## MNN5 (Alpha-1,2-mannosyltransferase MNN5), Saccharomyces cerevisiae [P46982]

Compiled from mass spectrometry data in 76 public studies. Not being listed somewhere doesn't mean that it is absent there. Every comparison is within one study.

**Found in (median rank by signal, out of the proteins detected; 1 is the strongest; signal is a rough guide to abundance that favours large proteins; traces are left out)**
* cultured cells | no. 1100 of 3400 (63 studies, middle half 890 to 1400)
* colonies | no. 1400 of 2500 (1 study)

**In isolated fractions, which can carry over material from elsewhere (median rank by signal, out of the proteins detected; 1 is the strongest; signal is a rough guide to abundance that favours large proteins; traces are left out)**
* cultured cells, carbonate-washed membranes | no. 110 of 2900 (1 study)
* cultured cells, ER membranes, Elo3 immunoisolation | no. 130 of 2100 (1 study)
* cultured cells, nucleus | no. 240 of 3400 (1 study)
* cultured cells, 12,000 g pellet | no. 250 of 3600 (1 study)
* cultured cells, 24,000 g pellet | no. 260 of 3400 (1 study)
* cultured cells, vacuolar membrane | no. 320 of 2600 (1 study)
* cultured cells, crude membranes | no. 380 of 3500 (1 study)
* cultured cells, insoluble fraction | no. 380 of 3000 (2 studies, 360 to 410)
* cultured cells, ER membranes, Rtn1 immunoisolation | no. 300 of 1600 (1 study)
* cultured cells, 6,000 g pellet | no. 500 of 4000 (1 study)
* cultured cells, 78,000 g pellet | no. 470 of 2800 (1 study)
* cultured cells, vacuoles | no. 390 of 1600 (4 studies, 280 to 580)
* cultured cells, 1,000 g pellet | no. 780 of 3900 (1 study)
* cultured cells, 3,000 g pellet | no. 880 of 3900 (1 study)

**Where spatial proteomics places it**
* Golgi apparatus | yeast cells
* golgi apparatus | yeast cells

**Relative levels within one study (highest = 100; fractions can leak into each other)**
* fractions of cultured cells: carbonate-washed membranes 100, ER membranes, Rtn1 immunoisolation 98, crude membranes 44, whole 15
* fractions of cultured cells: 12,000 g pellet 100, 24,000 g pellet 97, 6,000 g pellet 60, 1,000 g pellet 37, down to cytosol 1

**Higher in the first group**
* Saccharomyces cerevisiae BY4741 cells grown in YPD; tif51A-3 eIF5A mutant vs wild-type, both at 25°C: 1.9x (n=3)
* Saccharomyces cerevisiae W303-derived yeast cells; pho81 deletion vs wild type, both under phosphate starvation: 1.6x (n=3)
* Saccharomyces cerevisiae W303-derived yeast cells; atg13 pho81 double deletion vs wild type, both under phosphate starvation: 1.6x (n=3)
* whole cells of Saccharomyces cerevisiae strain BY4741; oleate vs glucose as carbon source: 1.5x (n=4)

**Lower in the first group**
* Saccharomyces cerevisiae cells; 42 °C for 60 min vs 25 °C, Hsf1-depleted Msn2/4-deleted cells: 1.9x (n=3)
* clarified lysate of Saccharomyces cerevisiae BY4742 cells from log-phase culture; desiccated and rehydrated soluble fraction vs total lysate: 2.5x (n=3)
* haploid Saccharomyces cerevisiae cells grown in SCD medium; prior heat shock vs no heat shock, 20 h glucose starvation: 1.5x (n=4)

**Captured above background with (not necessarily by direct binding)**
* anti-ALFA pull-downs from Saccharomyces cerevisiae cells; ALFA-tagged Lcb1 pull-down vs untagged control pull-down: 2.4x (n=3)
* anti-ALFA pull-downs from Saccharomyces cerevisiae cells; ALFA-tagged Lcb1 lacking transmembrane helix 1 pull-down vs untagged control pull-down: 2.2x (n=3)

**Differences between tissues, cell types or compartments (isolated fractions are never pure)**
* Saccharomyces cerevisiae cells expressing Elo3 bait grown in SCD complete medium; Elo3-isolated ER membranes vs whole cell lysate: 15x higher (n=3)
* Saccharomyces cerevisiae cells expressing Rtn1 bait grown in SCD complete medium; Rtn1-isolated ER membranes vs whole cell lysate: 16x higher (n=3)